Title: Protein FMC1 homolog (Dmel\CG34117), Drosophila melanogaster [Q0KI97]

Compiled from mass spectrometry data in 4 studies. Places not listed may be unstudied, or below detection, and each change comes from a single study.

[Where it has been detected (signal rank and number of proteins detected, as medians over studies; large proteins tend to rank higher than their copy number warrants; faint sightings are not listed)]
- testis [rank 1900 of 5700 (1 study)]
- flight muscle [rank 1500 of 2200 (1 study)]
- prepupa [rank 3900 of 6900 (1 study)]

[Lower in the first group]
- dissected guts of adult female Drosophila melanogaster | P. entomophila infection (16 h) vs uninfected | 2.2-fold (n=5)